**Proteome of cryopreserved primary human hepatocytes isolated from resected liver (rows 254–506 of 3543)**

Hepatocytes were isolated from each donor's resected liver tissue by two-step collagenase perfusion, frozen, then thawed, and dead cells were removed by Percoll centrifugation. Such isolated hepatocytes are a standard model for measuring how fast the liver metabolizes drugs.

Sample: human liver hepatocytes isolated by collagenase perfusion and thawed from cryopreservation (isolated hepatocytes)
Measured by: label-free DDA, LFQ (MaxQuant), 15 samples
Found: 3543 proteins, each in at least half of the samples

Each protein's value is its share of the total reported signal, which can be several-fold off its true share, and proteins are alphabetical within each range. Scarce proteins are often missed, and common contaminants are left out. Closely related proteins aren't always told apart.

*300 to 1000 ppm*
Symbol,Accession,Description
AADAC,P22760,Arylacetamide deacetylase
AARS1,P49588,"Alanine--tRNA ligase, cytoplasmic"
AASS,Q9UDR5,"Alpha-aminoadipic semialdehyde synthase, mitochondrial"
ABCD3,P28288,ATP-binding cassette sub-family D member 3
ACACB,O00763,Acetyl-CoA carboxylase 2
ACAD11,Q709F0,Acyl-CoA dehydrogenase family member 11
ACAT2,Q9BWD1,"Acetyl-CoA acetyltransferase, cytosolic"
ACOT13,Q9NPJ3,Acyl-coenzyme A thioesterase 13
ACOX1,Q15067,Peroxisomal acyl-coenzyme A oxidase 1
ACSL5,Q9ULC5,Long-chain-fatty-acid--CoA ligase 5
ACSM2A,Q08AH3,"Acyl-coenzyme A synthetase ACSM2A, mitochondrial"
ACTN1,P12814,Alpha-actinin-1
AK3,Q9UIJ7,"GTP:AMP phosphotransferase AK3, mitochondrial"
AK4,P27144,"Adenylate kinase 4, mitochondrial"
AKR1D1,P51857,Aldo-keto reductase family 1 member D1
ALAD,P13716,Delta-aminolevulinic acid dehydratase
ANXA5,P08758,Annexin A5
APEH,P13798,Acylamino-acid-releasing enzyme
APMAP,Q9HDC9,Adipocyte plasma membrane-associated protein
APOE,P02649,Apolipoprotein E
APRT,P07741,Adenine phosphoribosyltransferase
ARF4,P18085,ADP-ribosylation factor 4
ARHGDIA,P52565,Rho GDP-dissociation inhibitor 1
ASPDH,A6ND91,Aspartate dehydrogenase domain-containing protein
ATP1A1,P05023,Sodium/potassium-transporting ATPase subunit alpha-1
ATP2A2,P16615,Sarcoplasmic/endoplasmic reticulum calcium ATPase 2
ATP5F1C,P36542,"ATP synthase F(1) complex subunit gamma, mitochondrial"
ATP5MG,O75964,"ATP synthase F(0) complex subunit g, mitochondrial"
ATP5PB,P24539,"ATP synthase peripheral stalk subunit b, mitochondrial"
ATP5PD,O75947,"ATP synthase peripheral stalk subunit d, mitochondrial"
ATP5PO,P48047,"ATP synthase peripheral stalk subunit OSCP, mitochondrial"
BHMT2,Q9H2M3,S-methylmethionine--homocysteine S-methyltransferase BHMT2
C4B,P0C0L5,Complement C4-B
CAND1,Q86VP6,Cullin-associated NEDD8-dissociated protein 1
CBS,P35520,Cystathionine beta-synthase
CCT2,P78371,T-complex protein 1 subunit beta
CCT3,P49368,T-complex protein 1 subunit gamma
CCT5,P48643,T-complex protein 1 subunit epsilon
CCT6A,P40227,T-complex protein 1 subunit zeta
CCT8,P50990,T-complex protein 1 subunit theta
CES2,O00748,Cocaine esterase
CFL2,Q9Y281,Cofilin-2
CMPK1,P30085,UMP-CMP kinase
COMT,P21964,Catechol O-methyltransferase
COPA,P53621,Coatomer subunit alpha
COPG1,Q9Y678,Coatomer subunit gamma-1
COX4I1,P13073,"Cytochrome c oxidase subunit 4 isoform 1, mitochondrial"
COX5A,P20674,"Cytochrome c oxidase subunit 5A, mitochondrial"
CPT1A,P50416,"Carnitine O-palmitoyltransferase 1, liver isoform"
CPT2,P23786,"Carnitine O-palmitoyltransferase 2, mitochondrial"
CRAT,P43155,Carnitine O-acetyltransferase
CTH,P32929,Cystathionine gamma-lyase
CTNNA1,P35221,Catenin alpha-1
CYCS,P99999,Cytochrome c
CYP27A1,Q02318,"Sterol 26-hydroxylase, mitochondrial"
CYP2D6,P10635,Cytochrome P450 2D6
CYP8B1,Q9UNU6,7-alpha-hydroxycholest-4-en-3-one 12-alpha-hydroxylase
DBI,P07108,Acyl-CoA-binding protein
DBT,P11182,"Lipoamide acyltransferase component of branched-chain alpha-keto acid dehydrogenase complex, mitochondrial"
DDAH1,O94760,"N(G),N(G)-dimethylarginine dimethylaminohydrolase 1"
DDB1,Q16531,DNA damage-binding protein 1
DDI2,Q5TDH0,Protein DDI1 homolog 2
DDOST,P39656,Dolichyl-diphosphooligosaccharide--protein glycosyltransferase 48 kDa subunit
DHRS4,Q9BTZ2,Dehydrogenase/reductase SDR family member 4
DHTKD1,Q96HY7,2-oxoadipate dehydrogenase complex component E1
DLD,P09622,"Dihydrolipoyl dehydrogenase, mitochondrial"
DLST,P36957,"Dihydrolipoyllysine-residue succinyltransferase component of 2-oxoglutarate dehydrogenase complex, mitochondrial"
DSP,P15924,Desmoplakin
DYNC1H1,Q14204,Cytoplasmic dynein 1 heavy chain 1
ECHDC2,Q86YB7,"Enoyl-CoA hydratase domain-containing protein 2, mitochondrial"
ECI1,P42126,"Enoyl-CoA delta isomerase 1, mitochondrial"
ECI2,O75521,Enoyl-CoA delta isomerase 2
EIF3A,Q14152,Eukaryotic translation initiation factor 3 subunit A
EIF4A1,P60842,Eukaryotic initiation factor 4A-I
EIF5A/EIF5AL1,P63241,Eukaryotic translation initiation factor 5A-1
ENO3,P13929,Beta-enolase
ENTPD5,O75356,Nucleoside diphosphate phosphatase ENTPD5
ERP29,P30040,Endoplasmic reticulum resident protein 29
ESD,P10768,S-formylglutathione hydrolase
FDPS,P14324,Farnesyl pyrophosphate synthase
FGA,P02671,Fibrinogen alpha chain
GALE,Q14376,UDP-glucose 4-epimerase
GALK1,P51570,Galactokinase
GATD3,P0DPI2,"Glutamine amidotransferase-like class 1 domain-containing protein 3, mitochondrial"
GCDH,Q92947,"Glutaryl-CoA dehydrogenase, mitochondrial"
GDA,Q9Y2T3,Guanine deaminase
GLO1,Q04760,Lactoylglutathione lyase
GNMT,Q14749,Glycine N-methyltransferase
GSTK1,Q9Y2Q3,Glutathione S-transferase kappa 1
GSTM1,P09488,Glutathione S-transferase Mu 1
GSTZ1,O43708,Maleylacetoacetate isomerase
GUSB,P08236,Beta-glucuronidase
GYS2,P54840,"Glycogen [starch] synthase, liver"
H1-0,P07305,Histone H1.0
H3-7,Q5TEC6,Histone H3-7
H6PD,O95479,GDH/6PGL endoplasmic bifunctional protein
HAGH,Q16775,"Hydroxyacylglutathione hydrolase, mitochondrial"
HDHD3,Q9BSH5,Haloacid dehalogenase-like hydrolase domain-containing protein 3
HDLBP,Q00341,Vigilin
HIBADH,P31937,"3-hydroxyisobutyrate dehydrogenase, mitochondrial"
HINT1,P49773,Adenosine 5'-monophosphoramidase HINT1
HMGCL,P35914,"Hydroxymethylglutaryl-CoA lyase, mitochondrial"
HNRNPA2B1,P22626,Heterogeneous nuclear ribonucleoproteins A2/B1
HNRNPA3,P51991,Heterogeneous nuclear ribonucleoprotein A3
HNRNPK,P61978,Heterogeneous nuclear ribonucleoprotein K
HNRNPM,P52272,Heterogeneous nuclear ribonucleoprotein M
HP,P00738,Haptoglobin
HSD17B11,Q8NBQ5,Estradiol 17-beta-dehydrogenase 11
HSD17B12,Q53GQ0,Very-long-chain 3-oxoacyl-CoA reductase
HSD17B8,Q92506,(3R)-3-hydroxyacyl-CoA dehydrogenase
HSDL2,Q6YN16,Hydroxysteroid dehydrogenase-like protein 2
HSP90AB1,P08238,Heat shock protein HSP 90-beta
HSPA1B/HSPA1A,P0DMV9,Heat shock 70 kDa protein 1B
HSPB1,P04792,Heat shock protein beta-1
HYOU1,Q9Y4L1,Hypoxia up-regulated protein 1
IMMT,Q16891,MICOS complex subunit MIC60
LDHD,Q86WU2,"Probable D-lactate dehydrogenase, mitochondrial"
LMAN1,P49257,Protein ERGIC-53
LONP1,P36776,"Lon protease homolog, mitochondrial"
LRP1,Q07954,Prolow-density lipoprotein receptor-related protein 1
LRPPRC,P42704,"Leucine-rich PPR motif-containing protein, mitochondrial"
LSS,P48449,Lanosterol synthase
MCCC2,Q9HCC0,"Methylcrotonoyl-CoA carboxylase beta chain, mitochondrial"
MDH1,P40925,"Malate dehydrogenase, cytoplasmic"
MGST1,P10620,Microsomal glutathione S-transferase 1
MOGS,Q13724,Mannosyl-oligosaccharide glucosidase
MOV10,Q9HCE1,Helicase MOV-10
MSN,P26038,Moesin
MTARC2,Q969Z3,Mitochondrial amidoxime reducing component 2
MYO1B,O43795,Unconventional myosin-Ib
NAMPT,P43490,Nicotinamide phosphoribosyltransferase
NAPRT,Q6XQN6,Nicotinate phosphoribosyltransferase
NCL,P19338,Nucleolin
NDRG2,Q9UN36,Protein NDRG2
NDUFA4,O00483,Cytochrome c oxidase subunit NDUFA4
NDUFA9,Q16795,"NADH dehydrogenase [ubiquinone] 1 alpha subcomplex subunit 9, mitochondrial"
NDUFS1,P28331,"NADH-ubiquinone oxidoreductase 75 kDa subunit, mitochondrial"
NIT2,Q9NQR4,Omega-amidase NIT2
NME2,P22392,Nucleoside diphosphate kinase B
NPM1,P06748,Nucleophosmin
OGDHL,Q9ULD0,"2-oxoglutarate dehydrogenase-like, mitochondrial"
OPLAH,O14841,5-oxoprolinase
PABPC1/PABPC3,P11940,Polyadenylate-binding protein 1
PARK7,Q99497,Parkinson disease protein 7
PBLD,P30039,Phenazine biosynthesis-like domain-containing protein
PCBD1,P61457,Pterin-4-alpha-carbinolamine dehydratase
PCCA,P05165,"Propionyl-CoA carboxylase alpha chain, mitochondrial"
PCCB,P05166,"Propionyl-CoA carboxylase beta chain, mitochondrial"
PCYOX1,Q9UHG3,Prenylcysteine oxidase 1
PDIA5,Q14554,Protein disulfide-isomerase A5
PECR,Q9BY49,Peroxisomal trans-2-enoyl-CoA reductase
PFKL,P17858,"ATP-dependent 6-phosphofructokinase, liver type"
PGD,P52209,"6-phosphogluconate dehydrogenase, decarboxylating"
PGRMC1,O00264,Membrane-associated progesterone receptor component 1
PIPOX,Q9P0Z9,Peroxisomal sarcosine oxidase
PLS3,P13797,Plastin-3
PNPO,Q9NVS9,Pyridoxine-5'-phosphate oxidase
PON1,P27169,Serum paraoxonase/arylesterase 1
PPIA,P62937,Peptidyl-prolyl cis-trans isomerase A
PRDX3,P30048,"Thioredoxin-dependent peroxide reductase, mitochondrial"
PRDX4,Q13162,Peroxiredoxin-4
PRDX5,P30044,"Peroxiredoxin-5, mitochondrial"
PRKCSH,P14314,Glucosidase 2 subunit beta
PRKDC,P78527,DNA-dependent protein kinase catalytic subunit
PSAT1,Q9Y617,Phosphoserine aminotransferase
PSMA1,P25786,Proteasome subunit alpha type-1
PSMA3,P25788,Proteasome subunit alpha type-3
PSMA7,O14818,Proteasome subunit alpha type-7
PSME2,Q9UL46,Proteasome activator complex subunit 2
QPRT,Q15274,Nicotinate-nucleotide pyrophosphorylase [carboxylating]
RAB1A,P62820,Ras-related protein Rab-1A
RACK1,P63244,Small ribosomal subunit protein RACK1
RAD23B,P54727,UV excision repair protein RAD23 homolog B
RARS1,P54136,"Arginine--tRNA ligase, cytoplasmic"
REEP6,Q96HR9,Receptor expression-enhancing protein 6
RGN,Q15493,Regucalcin
RPL13,P26373,Large ribosomal subunit protein eL13
RPL13A,P40429,Large ribosomal subunit protein uL13
RPL14,P50914,Large ribosomal subunit protein eL14
RPL15,P61313,Large ribosomal subunit protein eL15
RPL17,P18621,Large ribosomal subunit protein uL22
RPL18,Q07020,Large ribosomal subunit protein eL18
RPL19,P84098,Large ribosomal subunit protein eL19
RPL3,P39023,Large ribosomal subunit protein uL3
RPL4,P36578,Large ribosomal subunit protein uL4
RPL5,P46777,Large ribosomal subunit protein uL18
RPL6,Q02878,Large ribosomal subunit protein eL6
RPL7,P18124,Large ribosomal subunit protein uL30
RPL7A,P62424,Large ribosomal subunit protein eL8
RPL8,P62917,Large ribosomal subunit protein uL2
RPLP0,P05388,Large ribosomal subunit protein uL10
RPLP2,P05387,Large ribosomal subunit protein P2
RPS11,P62280,Small ribosomal subunit protein uS17
RPS13,P62277,Small ribosomal subunit protein uS15
RPS14,P62263,Small ribosomal subunit protein uS11
RPS16,P62249,Small ribosomal subunit protein uS9
RPS17,P08708,Small ribosomal subunit protein eS17
RPS18,P62269,Small ribosomal subunit protein uS13
RPS2,P15880,Small ribosomal subunit protein uS5
RPS3,P23396,Small ribosomal subunit protein uS3
RPS3A,P61247,Small ribosomal subunit protein eS1
RPS4X,P62701,"Small ribosomal subunit protein eS4, X isoform"
RPS5,P46782,Small ribosomal subunit protein uS7
RPS6,P62753,Small ribosomal subunit protein eS6
RPS7,P62081,Small ribosomal subunit protein eS7
RPS8,P62241,Small ribosomal subunit protein eS8
RPS9,P46781,Small ribosomal subunit protein uS4
RPSA,P08865,Small ribosomal subunit protein uS2
RTN4,Q9NQC3,Reticulon-4
SCCPDH,Q8NBX0,Saccharopine dehydrogenase-like oxidoreductase
SDHB,P21912,"Succinate dehydrogenase [ubiquinone] iron-sulfur subunit, mitochondrial"
SEC14L2,O76054,SEC14-like protein 2
SEC23A,Q15436,Protein transport protein Sec23A
SEC31A,O94979,Protein transport protein Sec31A
SEC61A1/SEC61A2,P61619,Protein transport protein Sec61 subunit alpha isoform 1
SERPINA1,P01009,Alpha-1-antitrypsin
SFXN1,Q9H9B4,Sideroflexin-1
SLC25A1,P53007,"Tricarboxylate transport protein, mitochondrial"
SLC25A11,Q02978,Mitochondrial 2-oxoglutarate/malate carrier protein
SLC25A20,O43772,Mitochondrial carnitine/acylcarnitine carrier protein
SLC2A2,P11168,"Solute carrier family 2, facilitated glucose transporter member 2"
SPR,P35270,Sepiapterin reductase
SPRYD4,Q8WW59,SPRY domain-containing protein 4
SPTBN2,O15020,"Spectrin beta chain, non-erythrocytic 2"
ST13/ST13P5,P50502,Hsc70-interacting protein
STOM,P27105,Stomatin
STT3A,P46977,Dolichyl-diphosphooligosaccharide--protein glycosyltransferase subunit STT3A
SUCLG1,P53597,"Succinate--CoA ligase [ADP/GDP-forming] subunit alpha, mitochondrial"
SUOX,P51687,"Sulfite oxidase, mitochondrial"
TALDO1,P37837,Transaldolase
TCP1,P17987,T-complex protein 1 subunit alpha
TKT,P29401,Transketolase
TLN1,Q9Y490,Talin-1
TPM3,P06753,Tropomyosin alpha-3 chain
TPP1,O14773,Tripeptidyl-peptidase 1
TRAP1,Q12931,"Heat shock protein 75 kDa, mitochondrial"
TUBB,P07437,Tubulin beta chain
TUFM,P49411,"Elongation factor Tu, mitochondrial"
TXN,P10599,Thioredoxin
TXNDC5,Q8NBS9,Thioredoxin domain-containing protein 5
TYMP,P19971,Thymidine phosphorylase
UBA1,P22314,Ubiquitin-like modifier-activating enzyme 1
UGGT1,Q9NYU2,UDP-glucose:glycoprotein glucosyltransferase 1
UGT1A4,P22310,UDP-glucuronosyltransferase 1A4
UGT2B10,P36537,UDP-glucuronosyltransferase 2B10
UGT2B15,P54855,UDP-glucuronosyltransferase 2B15
UPB1,Q9UBR1,Beta-ureidopropionase
UQCRC1,P31930,"Cytochrome b-c1 complex subunit 1, mitochondrial"
VCP,P55072,Transitional endoplasmic reticulum ATPase
WDR1,O75083,WD repeat-containing protein 1
XDH,P47989,Xanthine dehydrogenase/oxidase
YWHAG,P61981,14-3-3 protein gamma
YWHAZ,P63104,14-3-3 protein zeta/delta